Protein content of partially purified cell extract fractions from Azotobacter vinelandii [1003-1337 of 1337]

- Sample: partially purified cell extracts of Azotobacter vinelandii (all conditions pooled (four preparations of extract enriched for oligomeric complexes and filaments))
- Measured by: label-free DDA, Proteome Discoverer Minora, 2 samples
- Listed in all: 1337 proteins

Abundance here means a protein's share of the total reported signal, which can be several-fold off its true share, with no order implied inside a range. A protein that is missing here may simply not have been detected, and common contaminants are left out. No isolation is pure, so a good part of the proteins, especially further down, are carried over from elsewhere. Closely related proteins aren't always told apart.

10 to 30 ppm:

| Gene name | Name |
| --- | --- |
| alaS | Alanine--tRNA ligase |
| aroK | Shikimate kinase |
| Avin_01050 | Sulfate transporter |
| Avin_01430 | DUF6129 domain-containing protein |
| Avin_01530 | Uncharacterized protein |
| Avin_03980 | HlyD family secretion protein |
| Avin_06070 | SPOR domain-containing protein |
| Avin_09060 | PhoH-like protein |
| Avin_10850 | Multidrug transporter |
| Avin_11230 | Cation transporter |
| Avin_13370 | MutT/ NUDIX family protein |
| Avin_14720 | DUF2062 domain-containing protein |
| Avin_16770 | ABC-2 type transporter, permease component |
| Avin_18210 | DUF1176 domain-containing protein |
| Avin_20380 | FAD-dependent oxidoreductase |
| Avin_27460 | DUF2149 domain-containing protein |
| Avin_28390 | Clavaminate synthase-like superfamily protein |
| Avin_29140 | Uncharacterized protein |
| Avin_37630 | Uncharacterized protein |
| Avin_38510 | Quorum-sensing-regulated virulence factor |
| Avin_39030 | Na+/H+ antiporter |
| Avin_42210 | Extradiol ring-cleavage dioxygenase, class III enzyme, subunit B |
| Avin_43040 | Ribosome association toxin RatA |
| Avin_44470 | Transmembrane sensor cyclic di-GMP signal transduction protein |
| Avin_48250 | HAD-superfamily hydrolase subfamily IB, PSPase-like protein |
| Avin_50770 | DotU domain-containing protein |
| Avin_52390 | Helicase, Snf2 family |
| cheB | Protein-glutamate methylesterase/protein-glutamine glutaminase |
| fixX | Ferredoxin-like protein |
| gidB | Ribosomal RNA small subunit methyltransferase G |
| glyA | Serine hydroxymethyltransferase |
| hslU | ATP-dependent protease ATPase subunit HslU |
| lpxH | UDP-2,3-diacylglucosamine hydrolase |
| lrgB | Membrane protein, LrgB family |
| modE | Mo regulation, Mo processing homeostasis |
| nfi | Endonuclease V |
| nnrE | Bifunctional NAD(P)H-hydrate repair enzyme |
| parC | DNA topoisomerase 4 subunit A |
| pip | TetR-family transcriptional regulatory protein |
| pth | Peptidyl-tRNA hydrolase |
| pykA-4 | Pyruvate kinase |
| recQ | DNA helicase |
| rnc | Ribonuclease 3 |
| serB | Phosphoserine phosphatase |
| trpA | Tryptophan synthase alpha chain |
| ubiA | 4-hydroxybenzoate octaprenyltransferase |

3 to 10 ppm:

| Gene name | Protein name |
| --- | --- |
| aat | Leucyl/phenylalanyl-tRNA--protein transferase |
| ackA-1 | Acetate kinase |
| algC | Phosphomannomutase/phosphoglucomutase AlgC |
| algG | Mannuronan 5-epimerase |
| algJ | Alginate biosynthesis outer membrane protein AlgJ |
| ampE | Inner membrane protein |
| argB | Acetylglutamate kinase |
| argF | Ornithine carbamoyltransferase |
| Avin_00070 | Uncharacterized protein |
| Avin_01150 | Aminopeptidase |
| Avin_01330 | Major facilitator superfamily (MFS_1) protein |
| Avin_01340 | AAS bifunctional protein |
| Avin_02410 | ABC transporter, ATP-binding component |
| Avin_02710 | Molybdopterin biosynthesis protein |
| Avin_03200 | DUF3087 domain-containing protein |
| Avin_03350 | SAM-dependent methyltransferase |
| Avin_03610 | ROK (Repressor, ORF, Kinase) domain protein |
| Avin_04020 | Transcriptional regulator, LysR family |
| Avin_04110 | Phage-associated protein, BcepMu gp16 family |
| Avin_04340 | Transglutaminase-like protein |
| Avin_05110 | Cellulose biosynthesis protein BcsO |
| Avin_05510 | Beta-ketoacyl synthase |
| Avin_06540 | Single-stranded DNA-binding protein |
| Avin_06570 | dTDP-4-dehydrorhamnose reductase |
| Avin_06680 | Methyltransferase |
| Avin_07910 | Intracellular signalling protein with diguanylate cyclase and phosphodiesterase activities |
| Avin_09120 | Transcriptional regulator, LysR family |
| Avin_09340 | ATP-grasp domain-containing protein |
| Avin_09570 | Transposase |
| Avin_09640 | ABC transporter, transmembrane region, ATP binding component |
| Avin_10150 | DUF4892 domain-containing protein |
| Avin_10740 | Ribonuclease T2 |
| Avin_11210 | Amidohydrolase |
| Avin_11220 | UPF0246 protein Avin_11220 |
| Avin_11970 | ABC transporter, transmembrane permease and ATP binding components |
| Avin_12420 | PKHD-type hydroxylase Avin_12420 |
| Avin_12760 | Nucleotide-binding protein Avin_12760 |
| Avin_13130 | UPF0102 protein Avin_13130 |
| Avin_13410 | Nucleotide-binding protein Avin_13410 |
| Avin_13630 | FAD assembly factor SdhE |
| Avin_14040 | Glutaredoxin |
| Avin_14880 | 23S rRNA accumulation protein YceD |
| Avin_15900 | Metallo-beta-lactamase family protein |
| Avin_16110 | Type II secretion system protein K |
| Avin_16220 | DUF1972 domain-containing protein |
| Avin_16360 | Major facilitator family transporter |
| Avin_16700 | Acetyl-CoA hydrolase/transferase family protein |
| Avin_16880 | 16S rRNA uridine-516 pseudouridylate synthase |
| Avin_17170 | CRISPR-associated helicase Cas3, core |
| Avin_17440 | Concentrative nucleoside transporter, CNT family |
| Avin_18070 | ATPase, AAA superfamily |
| Avin_18460 | Zinc-containing alcohol dehydrogenase superfamily protein |
| Avin_18720 | DUF2797 domain-containing protein |
| Avin_18740 | Acetyl-CoA hydrolase/transferase |
| Avin_19400 | YchJ-like middle NTF2-like domain-containing protein |
| Avin_19610 | High-affinity branched-chain amino acid transport ATP-binding protein |
| Avin_20130 | Oxaloacetate decarboxylase |
| Avin_20340 | Fumarate reductase/succinate dehydrogenase related flavoprotein |
| Avin_20370 | Peptidase C39 domain-containing protein |
| Avin_20670 | Hopanoid biosynthesis associated protein HpnK |
| Avin_20730 | dTDP-4-dehydrorhamnose reductase, RmlD |
| Avin_21090 | Urate_ox_N domain-containing protein |
| Avin_21490 | Glutathione S-transferase-like protein |
| Avin_22170 | Sugar-binding domain-containing protein |
| Avin_22800 | Aminotransferase class-III protein |
| Avin_23720 | Isochorismatase hydrolase protein |
| Avin_25270 | Histidine kinase |
| Avin_25320 | Membrane protein |
| Avin_25730 | DLH domain-containing protein |
| Avin_26380 | Twin-arginine translocation pathway signal |
| Avin_27470 | MotA_ExbB domain-containing protein |
| Avin_27720 | dTDP-6-deoxy-L-hexose 3-O-methyltransferase |
| Avin_27890 | Uncharacterized protein |
| Avin_28990 | Uncharacterized MFS-type transporter Avin_28990 |
| Avin_29220 | N-acetylmuramoyl-L-alanine amidase |
| Avin_29290 | Histidine kinase |
| Avin_30250 | Fumarate reductase/succinate dehydrogenase flavoprotein family |
| Avin_31060 | NACHT-associated inactive Restriction Endonuclease 2 domain-containing protein |
| Avin_32480 | Transcriptional regulator LysR family protein |
| Avin_32790 | Transcriptional regulator MarR family protein |
| Avin_32920 | Peptidase M61 catalytic domain-containing protein |
| Avin_33090 | L-threonine-O-3-phosphate decarboxylase |
| Avin_33680 | AP_endonuc_2 domain-containing protein |
| Avin_33730 | Lipoprotein |
| Avin_34870 | DUF2059 domain-containing protein |
| Avin_35180 | Uncharacterized protein |
| Avin_35290 | DUF1318 domain-containing protein |
| Avin_35360 | Thioredoxin peroxidase |
| Avin_36400 | DUF4852 domain-containing protein |
| Avin_37040 | Histidine kinase |
| Avin_38010 | LysR family transcriptional regulator |
| Avin_38400 | Universal stress protein family |
| Avin_39120 | Alpha/beta hydrolase |
| Avin_39340 | AB-hydrolase-lipoprotein |
| Avin_39600 | Mg/Co transporter-like protein |
| Avin_39790 | Peptidase |
| Avin_40130 | Deoxyribonuclease I |
| Avin_40140 | DUF2238 domain-containing protein |
| Avin_40730 | Methylated-DNA--protein-cysteine methyltransferase |
| Avin_41160 | Response regulator |
| Avin_42910 | CRM domain-containing protein |
| Avin_43120 | Histidine kinase |
| Avin_44310 | Nucleotidyltransferase family protein |
| Avin_44450 | Glycosyl transferase, family 2 protein |
| Avin_44720 | APH domain-containing protein |
| Avin_45050 | Transcriptional regulator, LysR family |
| Avin_45170 | Transcriptional regulator, LysR family |
| Avin_45780 | Aldehyde dehydrogenase |
| Avin_46470 | Bacterial regulatory protein, LysR-family |
| Avin_46780 | Nucleotidyl transferase |
| Avin_46880 | UPF0229 protein Avin_46880 |
| Avin_47520 | ABC transporter, ATP-binding protein |
| Avin_48060 | Bacterial extracellular solute-binding protein, family 5 |
| Avin_49090 | Cytochrome C, class II |
| Avin_51060 | Glutaredoxin |
| Avin_51530 | Multidrug efflux pump operon transcriptional regulator protein |
| birA | Bifunctional ligase/repressor BirA |
| cas1 | CRISPR-associated endonuclease Cas1 |
| cheA | Chemotaxis protein CheA |
| cheY | Response regulator CheY |
| clpB | Chaperone protein ClpB |
| cobP | Bifunctional adenosylcobalamin biosynthesis protein |
| cobQ | Cobyric acid synthase |
| cooS | Carbon monoxide dehydrogenase |
| cysD | Sulfate adenylyltransferase subunit 2 |
| dapA | 4-hydroxy-tetrahydrodipicolinate synthase |
| dapB | 4-hydroxy-tetrahydrodipicolinate reductase |
| dapC | N-succinyl-L,L-DAP aminotransferase |
| dctB | Histidine kinase |
| dctB2 | Histidine kinase |
| dinG | ATP-dependent DNA helicase DinG |
| dnaA | Chromosomal replication initiator protein DnaA |
| dnaX | DNA polymerase III subunit gamma/tau |
| dsbA | Thiol:disulfide interchange protein |
| dxs-1 | 1-deoxy-D-xylulose-5-phosphate synthase |
| eno-6 | Enolase |
| etfB2 | Electron transfer flavoprotein beta-subunit |
| fabA | 3-hydroxydecanoyl-[acyl-carrier-protein] dehydratase |
| fabB | 3-oxoacyl-(Acyl-carrier-protein) synthase, FabB |
| fabI | Enoyl-[acyl-carrier-protein] reductase |
| fklB | Peptidyl-prolyl cis-trans isomerase |
| flgC | Flagellar basal-body rod protein FlgC |
| flgF | Flagellar basal body protein |
| flgK | Flagellar hook-associated protein 1 |
| flhD | Flagellar transcriptional regulator FlhD |
| folE | GTP cyclohydrolase 1 |
| folP | Dihydropteroate synthase |
| gadh3 | Gluconate dehydrogenase small subunit |
| galU | UTP--glucose-1-phosphate uridylyltransferase |
| glmU | Bifunctional protein GlmU |
| gshB | Glutathione synthetase |
| hbdH | Hydroxybutyryl-CoA dehydrogenase |
| hemA | Glutamyl-tRNA reductase |
| hemB | Delta-aminolevulinic acid dehydratase |
| hemL | Glutamate-1-semialdehyde 2,1-aminomutase |
| hisB | Imidazoleglycerol-phosphate dehydratase |
| hisF | Imidazole glycerol phosphate synthase subunit HisF |
| holB | DNA polymerase III subunit delta' |
| hoxO | Hydrogenase expression/formation protein |
| hypB | Hydrogenase nickel incorporation protein HypB |
| idi | Isopentenyl-diphosphate Delta-isomerase |
| iolD | Myo-inositol catabolism protein IolD |
| iscS | Cysteine desulfurase IscS |
| ispD | 2-C-methyl-D-erythritol 4-phosphate cytidylyltransferase |
| ispG | 4-hydroxy-3-methylbut-2-en-1-yl diphosphate synthase (flavodoxin) |
| kdsA | 3-deoxy-8-phosphooctulonate synthase |
| ligA | DNA ligase |
| map | Methionine aminopeptidase |
| mdoG2 | Glucans biosynthesis protein G |
| metZ | O-succinylhomoserine sulfhydrylase |
| miaB | tRNA-2-methylthio-N(6)-dimethylallyladenosine synthase |
| minC | Probable septum site-determining protein MinC |
| minE | Cell division topological specificity factor |
| moeB2 | Molybdopterin biosynthesis protein, MoeB |
| mucA | Sigma factor algU negative regulatory protein MucA |
| murD | UDP-N-acetylmuramoylalanine--D-glutamate ligase |
| murF | UDP-N-acetylmuramoyl-tripeptide--D-alanyl-D-alanine ligase |
| nadA | Quinolinate synthase A |
| nadB | L-aspartate oxidase |
| narK | Nitrate/nitrite transporter |
| nifO | Nitrogenase-associated protein |
| nudC | NAD-capped RNA hydrolase NudC |
| ompR | Two-component response regulator OmpR |
| pcm | Protein-L-isoaspartate O-methyltransferase |
| phaJ | 3-Re enoyl-CoA hydratase PhaJ |
| phbF | Polyhydroxyalkanoate synthesis regulator |
| pheS | Phenylalanine--tRNA ligase alpha subunit |
| phoR | Phosphate regulon sensor protein PhoR |
| phoU | Phosphate-specific transport system accessory protein PhoU |
| plsX | Phosphate acyltransferase |
| potH | Polyamine transport protein PotH |
| prmB | 50S ribosomal protein L3 glutamine methyltransferase |
| proB | Glutamate 5-kinase |
| proS | Proline--tRNA ligase |
| ptsP | Phosphoenolpyruvate--protein phosphotransferase |
| queA | S-adenosylmethionine:tRNA ribosyltransferase-isomerase |
| rdgB | dITP/XTP pyrophosphatase |
| recC | RecBCD enzyme subunit RecC |
| ribA | GTP cyclohydrolase-2 |
| rimM | Ribosome maturation factor RimM |
| rlmG | Ribosomal RNA large subunit methyltransferase G |
| rlmH | Ribosomal RNA large subunit methyltransferase H |
| rlmL | Ribosomal RNA large subunit methyltransferase K/L |
| rpoN | RNA polymerase sigma-54 factor |
| rsmH | Ribosomal RNA small subunit methyltransferase H |
| serS | Serine--tRNA ligase |
| sodB | Superoxide dismutase |
| tatC | Sec-independent protein translocase protein TatC |
| tctE | Sensor protein QseC |
| tgt | Queuine tRNA-ribosyltransferase |
| tktA-3 | Transketolase |
| truB | tRNA pseudouridine synthase B |
| uppS | Ditrans,polycis-undecaprenyl-diphosphate synthase ((2E,6E)-farnesyl-diphosphate specific) |
| xseA | Exodeoxyribonuclease 7 large subunit |
| yaeQ | YaeQ family protein |

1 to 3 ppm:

| Gene | Name |
| --- | --- |
| algE5 | Mannuronan 5-epimerase |
| aroA | 3-phosphoshikimate 1-carboxyvinyltransferase |
| Avin_01230 | Lipoprotein |
| Avin_01540 | Uncharacterized protein |
| Avin_03430 | DUF1615 domain-containing protein |
| Avin_03910 | Esterase, poly(3-hydroxybutyrate) depolymerase |
| Avin_04350 | DUF3617 domain-containing protein |
| Avin_04780 | Intermembrane phospholipid transport system permease protein MlaE |
| Avin_06670 | Thioredoxin protein |
| Avin_07320 | Amino acid ABC transporter, perplasmic binding protein |
| Avin_09040 | CBS domain-containing transporter |
| Avin_10410 | Sulfatase |
| Avin_11240 | PhoH-like protein |
| Avin_12480 | Oligopeptide/dipeptide ABC transporter, ATP-binding component |
| Avin_17950 | Cold-shock DNA-binding domain-containing protein |
| Avin_18450 | Transcriptional regulator, TetR family |
| Avin_27350 | HAD-superfamily hydrolase |
| Avin_29090 | General secretion pathway protein G |
| Avin_30360 | Lipoprotein |
| Avin_34340 | 2-dehydro-3-deoxy-phosphogluconate aldolase |
| Avin_34360 | Response regulator |
| Avin_34470 | Topoisomerase II |
| Avin_37290 | DUF2971 domain-containing protein |
| Avin_38520 | Phosphoketolase protein |
| Avin_39750 | D-isomer specific 2-hydroxyacid dehydrogenase |
| Avin_40090 | Outer membrane copper transport protein |
| Avin_41110 | Peptidyl-prolyl cis-trans isomerase |
| Avin_41180 | Staphylococcus nuclease (SNase-like) |
| Avin_41380 | Sugar nucleotide epimerase |
| Avin_41400 | DUF1722 domain-containing protein |
| Avin_41800 | NAD_binding_9 domain-containing protein |
| Avin_46920 | Sulphate transporter |
| Avin_47500 | FeoA-like protein |
| Avin_47810 | Mg chelatase-related protein |
| Avin_50640 | Response regulator with metal dependent phosphohydrolase activity (Two-component) |
| Avin_51620 | LysR family transcriptional regulator protein |
| Avin_52070 | Virulence factor |
| cas5d | CRISPR-associated protein Cas5d |
| cysI | Sulfite reductase, beta subunit (Hemoprotein) |
| dctD | Sigma54-dependent response regulator of C4 dicarboxylate transport, two component DctD |
| dgoA | 2-keto-3-deoxy-6-phosphogalactonate aldolase |
| erpA | Iron-sulfur cluster insertion protein ErpA |
| flgI | Flagellar P-ring protein |
| fliD | Flagellar hook-associated protein 2 |
| fliH | Flagellar assembly protein FliH |
| folD | Bifunctional protein FolD |
| glnD | Bifunctional uridylyltransferase/uridylyl-removing enzyme |
| groES | Co-chaperonin GroES |
| gyrA | DNA gyrase subunit A |
| hrpB | DEAH-box ATP-dependent helicase HrpB |
| iupC | Hemin import ATP-binding protein HmuV |
| lrv | Nitrogen fixing leucine rich variant repeat 4Fe-4S cluster protein |
| maeB | Malate dehydrogenase (Oxaloacetate decarboxylating) (NADP+) |
| metG | Methionine--tRNA ligase |
| mtnB | Methylthioribulose-1-phosphate dehydratase |
| nhaP2 | K(+)/H(+) antiporter NhaP2 |
| nifV | Homocitrate synthase |
| oprG-1 | OmpW family outer membrane porin |
| polA | DNA polymerase I |
| purN | Phosphoribosylglycinamide formyltransferase |
| purU | Formyltetrahydrofolate deformylase |
| pyrE | Orotate phosphoribosyltransferase |
| rhlB | ATP-dependent RNA helicase RhlB |
| trpB | Tryptophan synthase beta chain |
| yrdC | Threonylcarbamoyl-AMP synthase |
| zwf-2 | Glucose-6-phosphate 1-dehydrogenase |

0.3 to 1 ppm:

| Gene | Protein |
| --- | --- |
| Avin_15200 | Bacterial extracellular solute-binding protein, family 3 |
| Avin_23510 | Peptidyl-prolyl cis-trans isomerase |
| Avin_34980 | Glutamyl aminopeptidase familiy M42 |
| cccA | Cytochrome c Catalase, CCC |
| hslO | 33 kDa chaperonin |
| radA | DNA repair protein RadA |
| ureC | Urease subunit alpha |

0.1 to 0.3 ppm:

| Gene | Name | Annotated in |
| --- | --- | --- |
| Avin_19840 | Nucleoid-associated protein Avin_19840 | cytoplasm and nucleoid |